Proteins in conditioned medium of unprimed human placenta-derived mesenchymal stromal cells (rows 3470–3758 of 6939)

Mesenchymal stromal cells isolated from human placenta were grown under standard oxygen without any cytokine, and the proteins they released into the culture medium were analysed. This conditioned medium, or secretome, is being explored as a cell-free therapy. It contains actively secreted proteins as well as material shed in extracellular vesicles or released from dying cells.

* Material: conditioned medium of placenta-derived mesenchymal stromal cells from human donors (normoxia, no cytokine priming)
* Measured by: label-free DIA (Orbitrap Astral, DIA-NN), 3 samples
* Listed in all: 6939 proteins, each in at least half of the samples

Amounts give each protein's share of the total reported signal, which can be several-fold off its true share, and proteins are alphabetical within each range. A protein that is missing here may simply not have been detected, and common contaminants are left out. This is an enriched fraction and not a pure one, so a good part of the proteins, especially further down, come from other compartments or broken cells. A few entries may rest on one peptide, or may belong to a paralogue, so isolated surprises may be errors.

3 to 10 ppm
* Acyl-coenzyme A thioesterase 1 (ACOT1) | usual location: cytoplasm and cytosol
* Acyl-coenzyme A thioesterase 2, mitochondrial (ACOT2) | usual location: mitochondrion
* Peroxisomal acyl-coenzyme A oxidase 1 (ACOX1) | usual location: peroxisome
* Acylphosphatase-2 (ACYP2)
* Mitochondrial inner membrane m-AAA protease component AFG3L2 (AFG3L2) | usual location: mitochondrion
* A-kinase anchor protein 9 (AKAP9) | usual location: Golgi and cytoplasm
* N-acetylglucosamine-6-phosphate deacetylase (AMDHD2)
* Muellerian-inhibiting factor (AMH) | usual location: secreted
* AMP deaminase 3 (AMPD3)
* Angiogenin (ANG) | usual location: secreted and nucleus
* Angiopoietin-related protein 1 (ANGPTL1) | usual location: secreted
* Anoctamin-6 (ANO6) | usual location: cell membrane
* AP-3 complex subunit mu-2 (AP3M2) | usual location: Golgi and cytoplasmic vesicle membrane
* AP-5 complex subunit sigma-1 (AP5S1) | usual location: cytoplasm and cytosol
* Rho guanine nucleotide exchange factor 6 (ARHGEF6) | usual location: cell projection and lamellipodium
* E3 ubiquitin-protein ligase ARIH2 (ARIH2) | usual location: nucleus and cytoplasm
* Armadillo repeat-containing protein 6 (ARMC6)
* Armadillo repeat-containing X-linked protein 3 (ARMCX3) | usual location: mitochondrion and cytoplasm
* Activating signal cointegrator 1 complex subunit 2 (ASCC2) | usual location: nucleus
* Cyclic AMP-dependent transcription factor ATF-6 beta (ATF6B) | usual location: endoplasmic reticulum and nucleus
* Autophagy protein 5 (ATG5) | usual location: cytoplasm and preautophagosomal structure membrane
* ATP synthase F(0) complex subunit k, mitochondrial (ATP5MK) | usual location: mitochondrion
* BPTF-associated chromatin complex component 1 (BACC1) | usual location: nucleus
* BAG family molecular chaperone regulator 5 (BAG5)
* BMP and activin membrane-bound inhibitor homolog (BAMBI) | usual location: membrane
* Biogenesis of lysosome-related organelles complex 1 subunit 3 (BLOC1S3) | usual location: cytoplasm
* Vesicle transport protein SEC20 (BNIP1) | usual location: endoplasmic reticulum and mitochondrion
* Bromodomain-containing protein 4 (BRD4) | usual location: nucleus and chromosome
* Bone marrow stromal antigen 2 (BST2) | usual location: Golgi and cell membrane
* Protein Njmu-R1 (C17orf75) | usual location: Golgi and cytoplasmic vesicle
* UPF0538 protein C2orf76 (C2orf76)
* UPF0415 protein C7orf25 (C7orf25)
* VWFA and cache domain-containing protein 1 (CACHD1) | usual location: membrane
* Calcium/calmodulin-dependent protein kinase type 1 (CAMK1) | usual location: cytoplasm and nucleus
* Calpain-7 (CAPN7) | usual location: nucleus
* Carnosine N-methyltransferase (CARNMT1) | usual location: cytoplasm and cytosol
* Caspase-4 (CASP4) | usual location: cytoplasm and cytosol
* Coiled-coil domain-containing protein 93 (CCDC93) | usual location: early endosome
* Programmed cell death 1 ligand 1 (CD274) | usual location: cell membrane and early endosome membrane
* Lymphocyte function-associated antigen 3 (CD58) | usual location: cell membrane
* CD99 antigen-like protein 2 (CD99L2) | usual location: cell membrane and cell junction
* CDP-diacylglycerol--inositol 3-phosphatidyltransferase (CDIPT) | usual location: endoplasmic reticulum and cell membrane
* Cilia- and flagella-associated protein 20 (CFAP20) | usual location: nucleus and cytoplasm
* Choline/ethanolamine kinase (CHKB)
* CDGSH iron-sulfur domain-containing protein 1 (CISD1) | usual location: mitochondrion
* H(+)/Cl(-) exchange transporter 7 (CLCN7) | usual location: lysosome
* Mitochondrial disaggregase (CLPB) | usual location: mitochondrion
* Calsyntenin-2 (CLSTN2) | usual location: postsynaptic cell membrane and endoplasmic reticulum
* Contactin-3 (CNTN3) | usual location: cell membrane
* Coronin-2B (CORO2B) | usual location: cytoplasm and cytoskeleton
* Cleavage and polyadenylation specificity factor subunit 1 (CPSF1) | usual location: nucleus and nucleoplasm
* Cleavage and polyadenylation specificity factor subunit 2 (CPSF2) | usual location: nucleus
* Carboxypeptidase Z (CPZ) | usual location: secreted and extracellular space
* Cytokine-like protein 1 (CYTL1) | usual location: secreted
* Dephospho-CoA kinase domain-containing protein (DCAKD)
* Dynactin subunit 6 (DCTN6) | usual location: cytoplasm and cytoskeleton
* Probable ATP-dependent RNA helicase DDX23 (DDX23) | usual location: nucleus and chromosome
* Density-regulated protein (DENR) | usual location: cytoplasm
* Derlin-2 (DERL2) | usual location: endoplasmic reticulum
* ATP-dependent RNA helicase DHX29 (DHX29) | usual location: cytoplasm
* ATP-dependent RNA helicase DHX30 (DHX30) | usual location: cytoplasm and mitochondrion
* Probable ATP-dependent RNA helicase DHX37 (DHX37) | usual location: nucleus and nucleolus
* Desmocollin-2 (DSC2) | usual location: cell membrane and cell junction
* Dynein light chain Tctex-type 3 (DYNLT3) | usual location: nucleus and cytoplasm
* Ephrin-B2 (EFNB2) | usual location: cell membrane and cell junction
* Protein EFR3 homolog A (EFR3A) | usual location: cell membrane and cytoplasm
* eIF-2-alpha kinase GCN2 (EIF2AK4) | usual location: cytoplasm
* Zinc phosphodiesterase ELAC protein 2 (ELAC2) | usual location: mitochondrion and nucleus
* Elongator complex protein 1 (ELP1) | usual location: cytoplasm and nucleus
* Echinoderm microtubule-associated protein-like 2 (EML2) | usual location: cytoplasm and cytoskeleton
* Transcription and mRNA export factor ENY2 (ENY2) | usual location: nucleus and nucleoplasm
* Protein eva-1 homolog A (EVA1A) | usual location: endoplasmic reticulum and lysosome
* Exosome complex component MTR3 (EXOSC6) | usual location: cytoplasm and nucleus
* Protein FAM83G (FAM83G) | usual location: cytoplasm and cytosol
* Fibroblast growth factor receptor-like 1 (FGFRL1) | usual location: membrane
* Four and a half LIM domains protein 1 (FHL1) | usual location: cytoplasm and nucleus
* Four and a half LIM domains protein 3 (FHL3) | usual location: nucleus and cytoplasm
* Formin-like protein 3 (FMNL3) | usual location: cytoplasm and cell membrane
* Protein farnesyltransferase subunit beta (FNTB)
* FERM domain-containing protein 6 (FRMD6) | usual location: cytoplasm and cell membrane
* Protein furry homolog-like (FRYL)
* pre-rRNA 2'-O-ribose RNA methyltransferase FTSJ3 (FTSJ3) | usual location: nucleus and nucleolus
* Glutamine amidotransferase-like class 1 domain-containing protein 3, mitochondrial (GATD3) | usual location: mitochondrion
* D-glucuronyl C5-epimerase (GLCE) | usual location: Golgi
* Glomulin (GLMN)
* Guanine nucleotide-binding protein G(i) subunit alpha-1 (GNAI1) | usual location: nucleus and cytoplasm
* Golgin subfamily A member 7 (GOLGA7) | usual location: Golgi
* G-patch domain and KOW motifs-containing protein (GPKOW) | usual location: nucleus
* Transcription initiation factor IIB (GTF2B) | usual location: nucleus and chromosome
* General transcription factor IIF subunit 2 (GTF2F2) | usual location: nucleus
* GTP-binding protein 4 (GTPBP4) | usual location: nucleus and nucleolus
* Glycogen [starch] synthase, liver (GYS2)
* Hyaluronan and proteoglycan link protein 3 (HAPLN3) | usual location: secreted and extracellular space
* 5'-deoxynucleotidase HDDC2 (HDDC2)
* Putative HLA class I histocompatibility antigen, alpha chain H (HLA-H) | usual location: cell membrane
* Hydroxymethylglutaryl-CoA lyase, mitochondrial (HMGCL) | usual location: mitochondrion and peroxisome
* Heat shock 70 kDa protein 14 (HSPA14) | usual location: cytoplasm and cytosol
* Heat shock protein beta-8 (HSPB8) | usual location: cytoplasm and nucleus
* Isocitrate dehydrogenase [NAD] subunit beta, mitochondrial (IDH3B) | usual location: mitochondrion
* Antiviral innate immune response effector IFIT1 (IFIT1) | usual location: cytoplasm
* NF-kappa-B essential modulator (IKBKG) | usual location: cytoplasm and nucleus
* Interleukin-7 receptor subunit alpha (IL7R) | usual location: cell membrane and secreted
* 2-hydroxyacyl-CoA lyase 2 (ILVBL) | usual location: endoplasmic reticulum
* Integrator complex subunit 13 (INTS13) | usual location: nucleus and cytoplasm
* Ras GTPase-activating-like protein IQGAP3 (IQGAP3)
* Probable E3 ubiquitin-protein ligase IRF2BPL (IRF2BPL) | usual location: nucleus
* Intersectin-1 (ITSN1) | usual location: endomembrane system and synapse
* JmjC domain-containing protein 8 (JMJD8) | usual location: endoplasmic reticulum and cytoplasm
* Jupiter microtubule associated homolog 2 (JPT2) | usual location: cytoplasm and nucleus
* Keratin, type II cytoskeletal 7 (KRT7) | usual location: cytoplasm
* Neural cell adhesion molecule L1 (L1CAM) | usual location: cell membrane and cell projection
* Serine beta-lactamase-like protein LACTB, mitochondrial (LACTB) | usual location: mitochondrion
* Phospholysine phosphohistidine inorganic pyrophosphate phosphatase (LHPP) | usual location: cytoplasm and nucleus
* DNA ligase 3 (LIG3) | usual location: mitochondrion and nucleus
* Limbic system-associated membrane protein (LSAMP) | usual location: cell membrane
* Protein LSM12 (LSM12) | usual location: cytoplasm
* Cation-dependent mannose-6-phosphate receptor (M6PR) | usual location: lysosome
* Protein mab-21-like 2 (MAB21L2) | usual location: nucleus and cytoplasm
* Mitogen-activated protein kinase kinase kinase kinase 5 (MAP4K5) | usual location: cytoplasm
* Membrane-bound acylglycerophosphatidylinositol O-acyltransferase MBOAT7 (MBOAT7) | usual location: endoplasmic reticulum
* Mini-chromosome maintenance complex-binding protein (MCMBP) | usual location: nucleus
* Misshapen-like kinase 1 (MINK1) | usual location: cytoplasm and postsynaptic density
* GATOR2 complex protein MIOS (MIOS) | usual location: lysosome
* M-phase phosphoprotein 6 (MPHOSPH6) | usual location: nucleus and nucleolus
* Large ribosomal subunit protein uL1m (MRPL1) | usual location: mitochondrion
* Large ribosomal subunit protein uL11m (MRPL11) | usual location: mitochondrion
* Large ribosomal subunit protein uL2m (MRPL2) | usual location: mitochondrion
* Large ribosomal subunit protein bL20m (MRPL20) | usual location: mitochondrion
* Large ribosomal subunit protein mL37 (MRPL37) | usual location: mitochondrion
* Large ribosomal subunit protein uL4m (MRPL4) | usual location: mitochondrion
* Large ribosomal subunit protein mL46 (MRPL46) | usual location: mitochondrion
* Small ribosomal subunit protein uS11m (MRPS11) | usual location: mitochondrion
* Small ribosomal subunit protein mS35 (MRPS35) | usual location: mitochondrion
* Methionine-R-sulfoxide reductase B3 (MSRB3) | usual location: endoplasmic reticulum and mitochondrion
* Bifunctional methylenetetrahydrofolate dehydrogenase/cyclohydrolase, mitochondrial (MTHFD2) | usual location: mitochondrion
* 5-formyltetrahydrofolate cyclo-ligase (MTHFS) | usual location: cytoplasm
* Myotubularin-related protein 9 (MTMR9) | usual location: cytoplasm and cell projection
* Unconventional myosin-Va (MYO5A)
* N-alpha-acetyltransferase 20 (NAA20) | usual location: cytoplasm and nucleus
* Nuclear receptor corepressor 2 (NCOR2) | usual location: nucleus
* NADH dehydrogenase [ubiquinone] 1 alpha subcomplex subunit 3 (NDUFA3) | usual location: mitochondrion
* NADH dehydrogenase [ubiquinone] 1 beta subcomplex subunit 11, mitochondrial (NDUFB11) | usual location: mitochondrion
* NADH dehydrogenase [ubiquinone] iron-sulfur protein 6, mitochondrial (NDUFS6) | usual location: mitochondrion
* NADH dehydrogenase [ubiquinone] iron-sulfur protein 7, mitochondrial (NDUFS7) | usual location: mitochondrion
* Nischarin (NISCH) | usual location: cell membrane and cytoplasm
* N-myc-interactor (NMI) | usual location: cytoplasm and nucleus
* Glycylpeptide N-tetradecanoyltransferase 2 (NMT2) | usual location: cytoplasm and membrane
* Probable aminopeptidase NPEPL1 (NPEPL1)
* RNA cytosine C(5)-methyltransferase NSUN2 (NSUN2) | usual location: nucleus and nucleolus
* Protein N-terminal asparagine amidohydrolase (NTAN1) | usual location: cytoplasm
* Diphosphoinositol polyphosphate phosphohydrolase 2 (NUDT4) | usual location: cytoplasm
* Nuclear pore complex protein Nup160 (NUP160) | usual location: nucleus and nuclear pore complex
* Nucleoporin NUP188 (NUP188) | usual location: nucleus and nuclear pore complex
* Nucleoporin p58/p45 (NUP58) | usual location: nucleus and nuclear pore complex
* Nuclear pore complex protein Nup88 (NUP88) | usual location: nucleus and nuclear pore complex
* Nuclear pore complex protein Nup98-Nup96 (NUP98) | usual location: nucleus and nuclear pore complex
* Oncostatin-M-specific receptor subunit beta (OSMR) | usual location: membrane
* Mitochondrial import inner membrane translocase subunit TIM16 (PAM16) | usual location: mitochondrion
* 4'-phosphopantetheine phosphatase (PANK4) | usual location: cytoplasm
* Lymphokine-activated killer T-cell-originated protein kinase (PBK)
* Protocadherin-18 (PCDH18) | usual location: cell membrane
* Sister chromatid cohesion protein PDS5 homolog B (PDS5B) | usual location: nucleus
* Chronophin (PDXP) | usual location: cytoplasm and cytosol
* Phosphoglucomutase-like protein 5 (PGM5) | usual location: cell junction and adherens junction
* Phosphatase and actin regulator 4 (PHACTR4) | usual location: cytoplasm and cell projection
* Phosphatidylinositol 4-kinase alpha (PI4KA) | usual location: cytoplasm and cell membrane
* Extracellular tyrosine-protein kinase PKDCC (PKDCC) | usual location: secreted and Golgi
* cAMP-dependent protein kinase inhibitor gamma (PKIG)
* Pleckstrin homology domain-containing family O member 2 (PLEKHO2)
* Phosphomannomutase 1 (PMM1) | usual location: cytoplasm
* Patatin-like phospholipase domain-containing protein 6 (PNPLA6) | usual location: endoplasmic reticulum
* DNA polymerase epsilon subunit 3 (POLE3) | usual location: nucleus
* DNA-directed RNA polymerases I and III subunit RPAC2 (POLR1D) | usual location: nucleus and nucleolus
* DNA-directed RNA polymerase II subunit RPB2 (POLR2B) | usual location: nucleus
* RING-type E3 ubiquitin-protein ligase PPIL2 (PPIL2) | usual location: nucleus
* Protein phosphatase 1 regulatory subunit 21 (PPP1R21) | usual location: early endosome
* Serine/threonine-protein phosphatase 4 regulatory subunit 2 (PPP4R2) | usual location: cytoplasm and cytoskeleton
* Serine/threonine-protein phosphatase 4 regulatory subunit 3A (PPP4R3A) | usual location: cytoplasm and cytoskeleton
* Serine/threonine-protein phosphatase 6 regulatory subunit 2 (PPP6R2) | usual location: cytoplasm
* Salivary acidic proline-rich phosphoprotein 1/2 (PRH1) | usual location: secreted
* Protein kinase C iota type (PRKCI) | usual location: cytoplasm and membrane
* Serine/threonine-protein kinase PRP4 homolog (PRP4K) | usual location: nucleus and chromosome
* PH and SEC7 domain-containing protein 3 (PSD3) | usual location: cell membrane and cell projection
* Pregnancy-specific beta-1-glycoprotein 5 (PSG5) | usual location: secreted
* Proteasome assembly chaperone 2 (PSMG2) | usual location: nucleus
* Focal adhesion kinase 1 (PTK2) | usual location: cell junction and focal adhesion
* KH domain-containing RNA-binding protein QKI (QKI) | usual location: nucleus and cytoplasm
* Ras-related protein Rab-4A (RAB4A) | usual location: membrane and cytoplasm
* Double-strand-break repair protein rad21 homolog (RAD21) | usual location: nucleus and chromosome
* Ribonucleoprotein PTB-binding 1 (RAVER1) | usual location: nucleus and cytoplasm
* Serine hydrolase RBBP9 (RBBP9)
* RNA-binding protein 28 (RBM28) | usual location: nucleus and nucleolus
* Retinol dehydrogenase 14 (RDH14)
* Replication factor C subunit 2 (RFC2) | usual location: nucleus
* Rho-related GTP-binding protein RhoF (RHOF) | usual location: cell membrane and cytoplasm
* Receptor-interacting serine/threonine-protein kinase 2 (RIPK2) | usual location: cytoplasm and cell membrane
* E3 ubiquitin-protein ligase RNF114 (RNF114) | usual location: cytoplasm and nucleus
* E3 ubiquitin-protein ligase RNF126 (RNF126) | usual location: cytoplasm and nucleus
* E3 ubiquitin-protein ligase RNF14 (RNF14) | usual location: cytoplasm and nucleus
* Ribosomal protein uL30-like (RPL7L1)
* Ribonuclease P protein subunit p30 (RPP30) | usual location: nucleus and nucleolus
* RRP12-like protein (RRP12) | usual location: nucleus and nucleolus
* Ribosome biogenesis regulatory protein homolog (RRS1) | usual location: nucleus and nucleolus
* RUS family member 1 (RUSF1) | usual location: membrane
* Protein S100-A1 (S100A1) | usual location: cytoplasm and sarcoplasmic reticulum
* Serum amyloid A-1 protein (SAA1) | usual location: secreted
* Deoxynucleoside triphosphate triphosphohydrolase SAMHD1 (SAMHD1) | usual location: nucleus and chromosome
* Serine--tRNA ligase, mitochondrial (SARS2) | usual location: mitochondrion
* Secretory carrier-associated membrane protein 4 (SCAMP4) | usual location: membrane
* Nucleoporin SEH1 (SEH1L) | usual location: chromosome and centromere
* Selenoprotein F (SELENOF) | usual location: endoplasmic reticulum
* Ethanolaminephosphotransferase 1 (SELENOI) | usual location: endoplasmic reticulum
* Semaphorin-3F (SEMA3F) | usual location: secreted
* Histone-lysine N-methyltransferase SETD7 (SETD7) | usual location: nucleus and chromosome
* N-sulphoglucosamine sulphohydrolase (SGSH) | usual location: lysosome
* SH2 domain-containing protein 4A (SH2D4A) | usual location: cytoplasm
* Endophilin-B2 (SH3GLB2) | usual location: cytoplasm
* Solute carrier family 12 member 2 (SLC12A2) | usual location: basolateral cell membrane
* Neutral amino acid transporter A (SLC1A4) | usual location: membrane and melanosome
* Mitochondrial carnitine/acylcarnitine carrier protein (SLC25A20) | usual location: mitochondrion
* Sulfate transporter (SLC26A2) | usual location: cell membrane and apical cell membrane
* Acetyl-coenzyme A transporter 1 (SLC33A1) | usual location: endoplasmic reticulum
* Cystine/glutamate transporter (SLC7A11) | usual location: cell membrane and cell projection
* SAFB-like transcription modulator (SLTM) | usual location: nucleus
* SWI/SNF-related matrix-associated actin-dependent regulator of chromatin subfamily A member 1 (SMARCA1) | usual location: nucleus and chromosome
* SWI/SNF-related matrix-associated actin-dependent regulator of chromatin subfamily A member 4 (SMARCA4) | usual location: nucleus
* Structural maintenance of chromosomes protein 3 (SMC3) | usual location: nucleus and chromosome
* Sterol O-acyltransferase 1 (SOAT1) | usual location: endoplasmic reticulum
* Sperm-associated antigen 7 (SPAG7) | usual location: nucleus
* SPARC-like protein 1 (SPARCL1) | usual location: secreted and extracellular space
* Cytospin-A (SPECC1L) | usual location: cytoplasm and cytoskeleton
* Sphingosine kinase 1 (SPHK1) | usual location: cytoplasm and nucleus
* Signal peptide peptidase-like 2B (SPPL2B) | usual location: cell membrane and Golgi
* SLIT-ROBO Rho GTPase-activating protein 2 (SRGAP2) | usual location: cell membrane and cell projection
* CMP-N-acetylneuraminate-beta-galactosamide-alpha-2,3-sialyltransferase 4 (ST3GAL4) | usual location: Golgi and secreted
* Double-stranded RNA-binding protein Staufen homolog 2 (STAU2) | usual location: cytoplasm and nucleus
* Stonin-1 (STON1) | usual location: cytoplasm and membrane
* Striatin-3 (STRN3) | usual location: cytoplasm and membrane
* SUN domain-containing protein 2 (SUN2) | usual location: nucleus and endosome membrane
* Synemin (SYNM) | usual location: cytoplasm and cytoskeleton
* Transforming acidic coiled-coil-containing protein 1 (TACC1) | usual location: cytoplasm and nucleus
* Serine/threonine-protein kinase TAO3 (TAOK3) | usual location: cytoplasm and cell membrane
* Antigen peptide transporter 2 (TAP2) | usual location: endoplasmic reticulum
* Treacle protein (TCOF1) | usual location: nucleus and nucleolus
* Thrombospondin-4 (THBS4) | usual location: endoplasmic reticulum and sarcoplasmic reticulum
* THO complex subunit 2 (THOC2) | usual location: nucleus and cytoplasm
* Transmembrane 9 superfamily member 1 (TM9SF1) | usual location: lysosome and cytoplasmic vesicle
* Transmembrane 9 superfamily member 4 (TM9SF4) | usual location: membrane and Golgi
* Transmembrane emp24 domain-containing protein 1 (TMED1) | usual location: cell membrane and endoplasmic reticulum
* Transmembrane protein 25 (TMEM25) | usual location: cell membrane and secreted
* Cell cycle control protein 50A (TMEM30A) | usual location: membrane and cell membrane
* Sigma intracellular receptor 2 (TMEM97) | usual location: rough endoplasmic reticulum membrane and nucleus
* Tumor necrosis factor alpha-induced protein 2 (TNFAIP2)
* TOM1-like protein 2 (TOM1L2)
* DNA topoisomerase 2-beta (TOP2B) | usual location: nucleus and nucleolus
* Thiopurine S-methyltransferase (TPMT) | usual location: cytoplasm
* Trafficking protein particle complex subunit 6B (TRAPPC6B) | usual location: Golgi and endoplasmic reticulum
* E3 ubiquitin-protein ligase TRIM23 (TRIM23) | usual location: cytoplasm and endomembrane system
* Multifunctional methyltransferase subunit TRM112-like protein (TRMT112) | usual location: nucleus and nucleoplasm
* Tetraspanin-13 (TSPAN13) | usual location: membrane
* Tetratricopeptide repeat protein 27 (TTC27)
* Tubulin gamma-1 chain (TUBG1) | usual location: cytoplasm and cytoskeleton
* Ubiquitin-associated and SH3 domain-containing protein B (UBASH3B) | usual location: cytoplasm and nucleus
* Ubiquitin-conjugating enzyme E2 E2 (UBE2E2)
* Ubiquitin-conjugating enzyme E2 Q1 (UBE2Q1) | usual location: nucleus and cell projection
* Ubiquitin-like protein 3 (UBL3) | usual location: cell membrane
* Ubiquitin-like protein 4A (UBL4A) | usual location: cytoplasm and cytosol
* E3 ubiquitin-protein ligase UBR2 (UBR2) | usual location: nucleus and chromosome
* UBX domain-containing protein 7 (UBXN7) | usual location: nucleus
* UL16-binding protein 3 (ULBP3) | usual location: cell membrane
* Cytochrome b-c1 complex subunit 8 (UQCRQ) | usual location: mitochondrion
* Up-regulator of cell proliferation (URGCP) | usual location: cytoplasm and nucleus
* Vesicle-associated membrane protein 3 (VAMP3) | usual location: early endosome membrane and recycling endosome membrane
* Very low-density lipoprotein receptor (VLDLR) | usual location: cell membrane and membrane
* Vacuolar protein sorting-associated protein 26C (VPS26C) | usual location: endosome
* WAS protein family homolog 6 (WASH6P) | usual location: early endosome membrane and recycling endosome membrane
* WASH complex subunit 3 (WASHC3) | usual location: early endosome
* WD repeat-containing protein 3 (WDR3) | usual location: nucleus and nucleolus
* WD repeat-containing protein 48 (WDR48) | usual location: nucleus and cytoplasm
* Exportin-6 (XPO6) | usual location: nucleus and cytoplasm
* DNA repair protein XRCC1 (XRCC1) | usual location: nucleus and chromosome
* DNA repair protein XRCC4 (XRCC4) | usual location: nucleus and chromosome
* Tyrosine--tRNA ligase, mitochondrial (YARS2) | usual location: mitochondrion
* Zinc finger CCCH domain-containing protein 14 (ZC3H14) | usual location: nucleus and cytoplasm
* Zinc finger CCCH domain-containing protein 15 (ZC3H15) | usual location: cytoplasm and nucleus
* Zinc finger protein-like 1 (ZFPL1) | usual location: Golgi
* E3 ubiquitin-protein ligase ZNF598 (ZNF598) | usual location: cytoplasm and cytosol
* Zinc finger Ran-binding domain-containing protein 2 (ZRANB2) | usual location: nucleus
* Centromere/kinetochore protein zw10 homolog (ZW10) | usual location: cytoplasm and endoplasmic reticulum